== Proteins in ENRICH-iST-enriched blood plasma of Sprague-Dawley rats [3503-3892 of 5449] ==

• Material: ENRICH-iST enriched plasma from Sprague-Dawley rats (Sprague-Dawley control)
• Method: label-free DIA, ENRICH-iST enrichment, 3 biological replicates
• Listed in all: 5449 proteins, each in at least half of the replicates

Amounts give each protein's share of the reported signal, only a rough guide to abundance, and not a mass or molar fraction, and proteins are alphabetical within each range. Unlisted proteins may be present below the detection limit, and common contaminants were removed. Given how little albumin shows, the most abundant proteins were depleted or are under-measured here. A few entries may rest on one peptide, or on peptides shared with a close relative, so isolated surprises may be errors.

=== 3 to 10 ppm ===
gene	protein
AABR07016623.1	60S ribosomal protein L28
AABR07072539.5	High mobility group protein B1-like
Aamdc	Adipogenesis associated, Mth938 domain containing
Abl1	Tyrosine-protein kinase
Abl2	Tyrosine-protein kinase
Acat2	Acetyl-CoA acetyltransferase, cytosolic
Acsf2	Medium-chain acyl-CoA ligase ACSF2, mitochondrial
Adam17	Disintegrin and metalloproteinase domain-containing protein 17
Adam9	ADAM metallopeptidase domain 9
Adh5	Alcohol dehydrogenase class-3
Ado	2-aminoethanethiol dioxygenase
Aftph	Aftiphilin
Agl	Glycogen debranching enzyme
Ago2	Protein argonaute-2
Akap13	A-kinase anchor protein 13
Akr1c9	3-alpha-hydroxysteroid dehydrogenase
Alkbh3	Alpha-ketoglutarate-dependent dioxygenase alkB homolog 3
Alpl	Alkaline phosphatase, tissue-nonspecific isozyme
Amacr	Alpha-methylacyl-CoA racemase
Ankhd1	Eukaryotic translation initiation factor 4E binding protein 3
Anxa1	Annexin A1
Apba3	Amyloid-beta A4 precursor protein-binding family A member 3
Appl1	Adaptor protein, phosphotyrosine interacting with PH domain and leucine zipper 1
Arfrp1	ADP-ribosylation factor-related protein 1
Arl1	ADP-ribosylation factor-like protein 1
Ascc1	Activating signal cointegrator 1 complex subunit 1
Asgr2	Asialoglycoprotein receptor 2
Asmtl	Acetylserotonin O-methyltransferase-like
Asrgl1	Isoaspartyl peptidase/L-asparaginase
Atad1	Outer mitochondrial transmembrane helix translocase
Atg4b	Cysteine protease ATG4B
Atg7	Ubiquitin-like modifier-activating enzyme ATG7
Atp11b	Phospholipid-transporting ATPase
Atp9b	Probable phospholipid-transporting ATPase IIB
Atxn2	Ataxin 2
B3galt6	Hexosyltransferase
B4gat1	Beta-1,4-glucuronyltransferase 1
Bche	Carboxylic ester hydrolase
Bcl10	B-cell lymphoma/leukemia 10
Bcs1l	Mitochondrial chaperone BCS1
Bltp3a	UHRF1 binding protein 1
Borcs7	BLOC-1-related complex subunit 7
Borcs8	BLOC-1 related complex subunit 8
Brap	BRCA1 associated protein
Bsdc1	BSD domain containing 1
Bst2	Bone marrow stromal antigen 2
C1qb	Complement C1q subcomponent subunit B
Cab39l	Calcium binding protein 39-like
Camp	Cathelicidin antimicrobial peptide
Cand2	Cullin-associated NEDD8-dissociated protein 2
Cbfb	Core-binding factor subunit beta
Ccdc167	Coiled-coil domain-containing protein 167
Ccdc85a	Coiled-coil domain containing 85A
Ccl9	Ccl9-like protein
Ccn1	CCN family member 1
Cd164	Sialomucin core protein 24
Cdh13	Cadherin 13
Cdk17	Cyclin-dependent kinase 17
Celf1	CUGBP Elav-like family member 1
Cers5	Ceramide synthase 6
Cert1	Ceramide transfer protein
Chgb	Secretogranin-1
Chmp6	Charged multivesicular body protein 6
Chp1	Calcineurin B homologous protein 1
Chst14	Carbohydrate sulfotransferase
Chst3	Carbohydrate sulfotransferase 3
Cisd1	CDGSH iron-sulfur domain-containing protein 1
Cldnd1	Claudin domain containing 1
Cnot9	CCR4-NOT transcription complex subunit 9
Cnpy2	Canopy FGF signaling regulator 2
Cog2	Conserved oligomeric Golgi complex subunit 2
Cog3	Conserved oligomeric Golgi complex subunit 3
Cog6	Conserved oligomeric Golgi complex subunit 6
Cog8	Conserved oligomeric Golgi complex subunit 8
Col5a3	Collagen type V alpha 3 chain
Col6a2	Collagen type VI alpha 2 chain
Commd2	COMM domain containing 2
Commd4	COMM domain containing 4
Commd8	COMM domain containing 8
Coq6	Ubiquinone biosynthesis monooxygenase COQ6, mitochondrial
Cpeb4	Cytoplasmic polyadenylation element binding protein 4
Cpox	Oxygen-dependent coproporphyrinogen-III oxidase, mitochondrial
Crtc2	CREB-regulated transcription coactivator 2
Csnk2a1	Casein kinase II subunit alpha
Ctsh	Pro-cathepsin H
Ctso	Cathepsin O
Cyb561d2	Transmembrane reductase CYB561D2
Cyb5r1	NADH-cytochrome b5 reductase 1
Dab2	Disabled homolog 2
Ddah1	N(G),N(G)-dimethylarginine dimethylaminohydrolase 1
Ddx5	Probable ATP-dependent RNA helicase DDX5
Dennd1b	DENN domain containing 1B
Dguok	Deoxyguanosine kinase
Dhx58	RNA helicase
Dis3l2	DIS3-like exonuclease 2
Dmkn	Dermokine
Dmxl1	Dmx-like 1
Dpt	Dermatopontin
Dpys	Dihydropyrimidinase
Dym	Dymeclin
Eif2b2	Translation initiation factor eIF2B subunit beta
Eipr1	EARP and GARP complex-interacting protein 1
Elmod2	ELMO domain containing 2
Elp5	Elongator complex protein 5
Engase	mannosyl-glycoprotein endo-beta-N-acetylglucosaminidase
ENSRNOG00000063256	Ig-like domain-containing protein
ENSRNOG00000063707	Ig-like domain-containing protein
ENSRNOG00000064626	Ig-like domain-containing protein
ENSRNOG00000066082	Ig-like domain-containing protein
ENSRNOG00000066958	Uncharacterized protein
ENSRNOG00000068441	Ig-like domain-containing protein
Exoc6	Exocyst complex component 6
Extl2	Exostosin-like glycosyltransferase 2
Faah	Fatty-acid amide hydrolase 1
Fabp1	Fatty acid-binding protein, liver
Faf1	FAS-associated factor 1
Fat1	FAT atypical cadherin 1
Fbln2	Fibulin 2
Fbn2	Fibrillin 2
Fgd4	FYVE, RhoGEF and PH domain-containing protein 4
Galk2	N-acetylgalactosamine kinase
Gask1a	Golgi associated kinase 1A
Gcc1	GRIP and coiled-coil domain containing 1
Gcc2	GRIP and coiled-coil domain-containing protein 2
Gclc	Glutamate--cysteine ligase catalytic subunit
Gfus	GDP-L-fucose synthase
Git2	ARF GTPase-activating protein GIT2
Gldn	Gliomedin
Glrx2	Glutaredoxin-2, mitochondrial
Glrx5	Glutaredoxin 5
Golm1	Golgi membrane protein 1
Guk1	guanylate kinase
H1-4	Histone H1.4
H6pd	Hexose-6-phosphate dehydrogenase (glucose 1-dehydrogenase)
Haus2	Similar to Centrosomal protein of 27 kDa (Cep27 protein)
Hax1	HCLS1-associated protein X-1
Hectd4	HECT domain E3 ubiquitin protein ligase 4
Hgf	Hepatocyte growth factor
Hnrnpab	Heterogeneous nuclear ribonucleoprotein A/B
Hnrnpl	Heterogeneous nuclear ribonucleoprotein L
Hpd	4-hydroxyphenylpyruvate dioxygenase
Hs6st1	Heparan-sulfate 6-O-sulfotransferase
Hsbp1	Heat shock factor-binding protein 1
Htt	Huntingtin
Iah1	Isoamyl acetate-hydrolyzing esterase 1 homolog
Ikbip	Inhibitor of nuclear factor kappa-B kinase-interacting protein
Impa2	Inositol monophosphatase 2
Inpp5k	Inositol polyphosphate-5-phosphatase K
Iqsec1	IQ motif and SEC7 domain-containing protein 1
Irag2	Inositol 1,4,5-triphosphate receptor associated 2
Itfg1	T-cell immunomodulatory protein
Itpa	Inosine triphosphate pyrophosphatase
Itpk1	Inositol-tetrakisphosphate 1-kinase
Jagn1	Protein jagunal homolog 1
Jmy	Junction mediating and regulatory protein, p53 cofactor
Jph1	Junctophilin
Kcnab2	Voltage-gated potassium channel subunit beta-2
Kdm3b	Lysine-specific demethylase
Klk5	Kallikrein related-peptidase 5
Kpna4	Karyopherin subunit alpha 4
Krit1	KRIT1, ankyrin repeat containing
Lamb1	Laminin subunit beta 1
Lat2	Linker for activation of T-cells family member 2
Lcmt1	Leucine carboxyl methyltransferase 1
LOC120102902	Protein PRRC2C-like
LOC690000	Similar to CG3740-PA
Lpo	Lactoperoxidase
Lrrc8b	Leucine rich repeat containing 8 VRAC subunit B
Lsm14a	LSM14A mRNA processing body assembly factor
Magoh	Protein mago nashi homolog
Magt1	Dolichyl-diphosphooligosaccharide--protein glycosyltransferase subunit MAGT1
Man1c1	alpha-1,2-Mannosidase
Manbal	Mannosidase beta like
Map3k6	mitogen-activated protein kinase kinase kinase
Map3k7	Mitogen-activated protein kinase kinase kinase 7
Mapk8	Mitogen-activated protein kinase 8
Mb21d2	Mab-21 domain containing 2
Mcpt2	Mast cell protease 2
Mecr	Enoyl-[acyl-carrier-protein] reductase, mitochondrial
Memo1	Protein MEMO1
Met	Hepatocyte growth factor receptor
Mgat5	Alpha-1,6-mannosylglycoprotein 6-beta-N-acetylglucosaminyltransferase A
Mical1	[F-actin]-monooxygenase MICAL1
Mocs1	Molybdenum cofactor synthesis 1
Mospd2	Motile sperm domain containing 2
Mrc1	Mannose receptor, C type 1
Mrpl43	Mitochondrial ribosomal protein L43
Mrps17	Mitochondrial ribosomal protein S17
Mrtfa	Myocardin related transcription factor A
Msra	Mitochondrial peptide methionine sulfoxide reductase
Mtfr1l	Mitochondrial fission regulator 1-like
Mvd	Diphosphomevalonate decarboxylase
Mvk	Mevalonate kinase
Myh4	Myosin-4
Naa25	N-alpha-acetyltransferase 25, NatB auxiliary subunit
Naa80	N(alpha)-acetyltransferase 80, NatH catalytic subunit
Ndufaf4	NADH dehydrogenase [ubiquinone] 1 alpha subcomplex assembly factor 4
Ndufaf5	Arginine-hydroxylase NDUFAF5, mitochondrial
Ndufs5	NADH dehydrogenase [ubiquinone] iron-sulfur protein 5
Nek3	NIMA-related kinase 3
Nit1	Deaminated glutathione amidase
Npc1	NPC intracellular cholesterol transporter 1
Nptxr	Neuronal pentraxin receptor
Nt5c2	Cytosolic purine 5'-nucleotidase
Nt5c3b	7-methylguanosine phosphate-specific 5'-nucleotidase
Nudcd2	NudC domain-containing protein 2
Nudcd3	NudC domain containing 3
Nup205	Nucleoporin 205
Obp3	Alpha-2u globulin PGCL4
Olfm1	Noelin
Omd	Osteomodulin
Osbpl2	Oxysterol-binding protein
Osbpl3	Oxysterol-binding protein
Osmr	Oncostatin-M-specific receptor subunit beta
P01681	Ig kappa chain V region S211
Pabpc4	Polyadenylate-binding protein
Pals1	Protein PALS1
Pals2	Membrane palmitoylated protein 6
Paqr4	Progestin and adipoQ receptor family member 4
Parp14	Poly [ADP-ribose] polymerase
Paxx	PAXX, non-homologous end joining factor
Pbdc1	Polysaccharide biosynthesis domain containing 1
Pcdh12	Protocadherin 12
Pctp	Phosphatidylcholine transfer protein
Pdcl	Phosducin-like protein
Pde4d	3',5'-cyclic-AMP phosphodiesterase 4D
Pdk3	Protein-serine/threonine kinase
Pdlim2	PDZ and LIM domain protein 2
Pggt1b	Geranylgeranyl transferase type-1 subunit beta
Phactr4	Phosphatase and actin regulator 4
Phkb	Phosphorylase b kinase regulatory subunit
Pigx	GPI alpha-1,4-mannosyltransferase I, stabilizing subunit
Pih1d1	PIH1 domain-containing protein 1
Pkn2	Serine/threonine-protein kinase N2
Pkp2	Plakophilin-2
Plau	Urokinase-type plasminogen activator
Plvap	Plasmalemma vesicle-associated protein
Pmvk	Phosphomevalonate kinase
Pnpla8	Calcium-independent phospholipase A2-gamma
Pofut1	GDP-fucose protein O-fucosyltransferase 1
Pofut2	GDP-fucose protein O-fucosyltransferase 2
Poglut3	Protein O-glucosyltransferase 3
Ppm1f	Protein phosphatase 1F
Ppp1r14b	Protein phosphatase 1 regulatory subunit 14B
Prkra	Interferon-inducible double-stranded RNA-dependent protein kinase activator A
Prmt5	Protein arginine N-methyltransferase 5
Psat1	Phosphoserine aminotransferase
Psmb5	Proteasome subunit beta type-5
Pten	Phosphatidylinositol 3,4,5-trisphosphate 3-phosphatase and dual-specificity protein phosphatase PTEN
Ptpn9	Tyrosine-protein phosphatase non-receptor type 9
Ptprb	protein-tyrosine-phosphatase
Ptx3	Pentraxin 3
Pxk	PX domain-containing protein kinase-like protein
Pygm	Glycogen phosphorylase, muscle form
Q5U2Q3	Ester hydrolase C11orf54 homolog
Rab28	Ras-related protein Rab-28
Rab2b	RAB2B, member RAS oncogene family
Rab3a	Ras-related protein Rab-3A
Rab3gap1	Rab3 GTPase-activating protein catalytic subunit
Ralbp1	RalA-binding protein 1
Ranbp2	RAN binding protein 2
Rbck1	RanBP-type and C3HC4-type zinc finger-containing protein 1
Rcc2	Regulator of chromosome condensation 2
Rcn3	Reticulocalbin-3
Rela	RELA proto-oncogene, NF-kB subunit
Retreg2	Reticulophagy regulator 2
Rgs12	Regulator of G-protein signaling 12
Rig1	RNA helicase
Rmdn1	Regulator of microtubule dynamics protein 1
Rmdn2	Regulator of microtubule dynamics protein 2
Rnf13	E3 ubiquitin-protein ligase RNF13
Robo4	Roundabout homolog 4
Rpl24	Large ribosomal subunit protein eL24
Rpl3	Large ribosomal subunit protein uL3
Rpl38	Large ribosomal subunit protein eL38
Rpl6	Large ribosomal subunit protein eL6
Rps11	Small ribosomal subunit protein uS17
Rps6	Small ribosomal subunit protein eS6
Rras2	RAS related 2
Rspry1	Ring finger and SPRY domain containing 1
Rufy1	RUN and FYVE domain containing 1
Sag	S-arrestin
Sars2	serine--tRNA ligase
Sash3	SAM and SH3 domain containing 3
Scg2	Secretogranin-2
Scyl3	SCY1 like pseudokinase 3
Sele	E-selectin
Selenot	Thioredoxin reductase-like selenoprotein T
Sema3f	Semaphorin 3F
Sema6d	Semaphorin 6D
Serpinb6b	Serine (or cysteine) peptidase inhibitor, clade B, member 6b
Serpine1	Plasminogen activator inhibitor 1
Sh2b1	SH2B adapter protein 1
Sh3bgrl	SH3 domain binding glutamate-rich protein like
Sh3yl1	SH3 domain-containing YSC84-like protein 1
Shbg	Sex hormone-binding globulin
Shmt1	Serine hydroxymethyltransferase
Slc12a6	Solute carrier family 12, member 6
Slc25a42	Mitochondrial coenzyme A transporter SLC25A42
Slc27a1	Long-chain fatty acid transport protein 1
Slc36a1	Proton-coupled amino acid transporter 1
Slc41a3	Solute carrier family 41 member 3
Slc4a1	Band 3 anion transport protein
Slc7a6	Y+L amino acid transporter 2
Slc9a6	Sodium/hydrogen exchanger 6
Slco3a1	Solute carrier organic anion transporter family member 3A1
Snx11	Sorting nexin 11
Snx2	Sorting nexin-2
Spag9	Sperm associated antigen 9
Spg21	Maspardin
Spr	Sepiapterin reductase
Sptlc2	Serine palmitoyltransferase 2
Srsf6	Serine/arginine-rich splicing factor 6
St3gal5	Lactosylceramide alpha-2,3-sialyltransferase
St3gal6	Type 2 lactosamine alpha-2,3-sialyltransferase
Stab1	Stabilin 1
Stap2	Signal transducing adaptor family member 2
Stat2	Signal transducer and activator of transcription
Stim2	Stromal interaction molecule 2
Strap	Serine-threonine kinase receptor-associated protein
Stx17	Syntaxin-17
Sult1c1	Sulfotransferase 1C1
Sumo1	Small ubiquitin-related modifier 1
Sumo2	Small ubiquitin-related modifier 2
Susd3	Sushi domain containing 3
Svs4	Seminal vesicle secretory protein 4
Syne3	Spectrin repeat containing, nuclear envelope family member 3
Synrg	Synergin gamma
Syp	Synaptophysin
Tac3	Tachykinin-3
Tagln	Transgelin
Taok2	Serine/threonine-protein kinase TAO2
Tapt1	Transmembrane anterior posterior transformation 1
Tars2	Threonine--tRNA ligase, mitochondrial
Tbc1d15	TBC1 domain family, member 15
Tbc1d17	TBC1 domain family, member 17
Tbl2	Transducin (beta)-like 2
Tcaf2c	Protein FAM115C-like
Tdrd7	Tudor domain-containing protein 7
Tg	Thyroglobulin
Thbd	Thrombomodulin
Them4	Acyl-coenzyme A thioesterase THEM4
Thop1	Thimet oligopeptidase
Thsd7b	Thrombospondin type 1 domain containing 7B
Tmem165	Putative divalent cation/proton antiporter TMEM165
Tmem219	Transmembrane protein 219
Tmem222	Transmembrane protein 222
Tmem223	Transmembrane protein 223
Tmem33	Transmembrane protein 33
Tmem63a	Transmembrane protein 63a
Tmppe	Transmembrane protein with metallophosphoesterase domain
Tnfsf14	TNF superfamily member 14
Tor3a	Torsin-3A
Tpcn1	Two pore calcium channel protein 1
Trafd1	TRAF-type zinc finger domain-containing protein 1
Tram1	Translocating chain-associated membrane protein 1
Trappc1	Trafficking protein particle complex subunit 1
Trappc11	Trafficking protein particle complex subunit 11
Trdmt1	tRNA (cytosine(38)-C(5))-methyltransferase
Trip13	Pachytene checkpoint protein 2 homolog
Trpc6	Transient receptor ion channel domain-containing protein
Tsc2	Tuberin
Tsfm	Elongation factor Ts, mitochondrial
Tsn	Translin
Ttc39b	Tetratricopeptide repeat protein 39B
Ttc5	Tetratricopeptide repeat protein 5
Ttc9c	Tetratricopeptide repeat protein 9C
Tyk2	Tyrosine-protein kinase
Uba7	E1 ubiquitin-activating enzyme
Ubxn2a	UBX domain-containing protein 2A
Ufsp2	Ufm1-specific protease 2
Ulk3	Serine/threonine-protein kinase ULK3
Upf3b	UPF3B, regulator of nonsense mediated mRNA decay
Uqcc1	Ubiquinol-cytochrome c reductase complex assembly factor 1
Uri1	URI1, prefoldin-like chaperone
Usp4	Ubiquitin carboxyl-terminal hydrolase 4
Usp46	Ubiquitin carboxyl-terminal hydrolase 46
Vcan	Versican core protein
Vit	Vitrin
Vmp1	Vacuole membrane protein 1
Vps16	Vacuolar protein sorting-associated protein 16 homolog
Vps18	Vacuolar protein sorting-associated protein 18 homolog
Vps29	Vacuolar protein sorting-associated protein 29
Vps39	VPS39 subunit of HOPS complex
Washc5	WASH complex subunit 5
Xpr1	Xenotropic and polytropic retrovirus receptor 1
Zc3h12c	Zinc finger CCCH type containing 12C
Zc3h4	Zinc finger CCCH-type containing 4
Zfpl1	Zinc finger protein-like 1
Znf622	Cytoplasmic 60S subunit biogenesis factor ZNF622